**Glycine max LOC100803958 EGF-like domain-containing protein [I1LEE5]**

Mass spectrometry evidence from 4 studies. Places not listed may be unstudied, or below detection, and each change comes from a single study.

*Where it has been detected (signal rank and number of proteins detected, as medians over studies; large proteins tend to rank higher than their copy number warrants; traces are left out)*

tofu  #730 of 1300 (1 study)
radicle  #1100 of 3100 (1 study)
root  #2200 of 5500 (1 study)
alternative protein food  #2400 of 4300 (1 study)